== Proteins co-purifying with GFP-tagged ZNF384 from human U2OS cells ==

ZNF384 is a C2H2 zinc finger protein that binds DNA and is recruited to DNA double-strand breaks. Here it was expressed with a GFP tag from a doxycycline-inducible locus in human U2OS osteosarcoma cells and captured from cell lysates on anti-GFP beads. Cells expressing GFP fused only to a nuclear localization signal were processed the same way, to separate true partners from proteins that stick to the beads or to GFP. Ku70 (XRCC6) and Ku80 (XRCC5) form the heterodimer that first grips broken DNA ends in classical non-homologous end-joining.

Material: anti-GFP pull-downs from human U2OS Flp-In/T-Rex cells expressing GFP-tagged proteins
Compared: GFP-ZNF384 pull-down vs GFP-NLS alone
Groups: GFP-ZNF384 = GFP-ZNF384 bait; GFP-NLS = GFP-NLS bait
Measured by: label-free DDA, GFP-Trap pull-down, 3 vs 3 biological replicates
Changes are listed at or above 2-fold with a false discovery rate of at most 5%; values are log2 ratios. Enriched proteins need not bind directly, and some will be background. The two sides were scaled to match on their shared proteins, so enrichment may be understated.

Of 445 proteins tested, 28 were enriched.

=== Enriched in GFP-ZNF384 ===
Symbol	Protein id	Name	Log2 fold change	q
XRCC5	P13010	X-ray repair cross-complementing protein 5	+7.8	9e-05
XRCC6	P12956	X-ray repair cross-complementing protein 6	+7.8	4e-06
HSPA4	P34932	Heat shock 70 kDa protein 4	+5.3	0.0005
HSPA5	P11021	Endoplasmic reticulum chaperone BiP	+4.1	5e-06
HSPA8	P11142	Heat shock cognate 71 kDa protein	+3.8	8e-06
HSPA1B/HSPA1A	P0DMV9	Heat shock 70 kDa protein 1B	+3.6	8e-06
HSPA9	P38646	Stress-70 protein, mitochondrial	+3.5	1e-05
PARP1	P09874	Poly [ADP-ribose] polymerase 1	+3.5	2e-05
HSPH1	Q92598	Heat shock protein 105 kDa	+3.4	8e-06
PPP3CA	Q08209	Protein phosphatase 3 catalytic subunit alpha	+3.2	0.0009
PKM	P14618	Pyruvate kinase PKM	+3.2	4e-05
RFC1	P35251	Replication factor C subunit 1	+2.7	0.0004
USP7	Q93009	Ubiquitin carboxyl-terminal hydrolase 7	+2.5	0.01
MAPK1	P28482	Mitogen-activated protein kinase 1	+2.3	0.0004
IMPDH2	P12268	Inosine-5'-monophosphate dehydrogenase 2	+2.1	0.0009
FXR1	P51114	RNA-binding protein FXR1	+1.8	0.004
S100A10	P60903	Protein S100-A10	+1.8	0.05
BAG2	O95816	BAG family molecular chaperone regulator 2	+1.6	0.001
DDX1	Q92499	ATP-dependent RNA helicase DDX1	+1.3	0.02
RTCB	Q9Y3I0	RNA-splicing ligase RtcB homolog	+1.3	0.009
RTRAF	Q9Y224	RNA transcription, translation and transport factor protein	+1.2	0.01
CAD	P27708	Multifunctional protein CAD	+1.1	0.006
ALDH7A1	P49419	Alpha-aminoadipic semialdehyde dehydrogenase	+1.0	0.02

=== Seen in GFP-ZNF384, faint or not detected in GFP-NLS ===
Gene	Accession	Name	Replicates detected
ZNF384	Q8TF68	Zinc finger protein 384	3/3
OGT	O15294	UDP-N-acetylglucosamine--peptide N-acetylglucosaminyltransferase 110 kDa subunit	3/3
PPP3CB	P16298	Serine/threonine-protein phosphatase 2B catalytic subunit beta isoform	3/3
TRIO	O75962	Triple functional domain protein	3/3
STRAP	Q9Y3F4	Serine-threonine kinase receptor-associated protein	3/3

The Ku heterodimer, XRCC5 and XRCC6, is by far the most enriched partner, and the DNA-damage sensor PARP1 is also clearly enriched, which fits a role for ZNF384 in end-joining repair. Many HSP70-family chaperones are also enriched, including the ER-resident HSPA5 and the mitochondrial HSPA9. Chaperones often bind an overexpressed tagged bait, so these may reflect folding of the fusion protein rather than a function of ZNF384.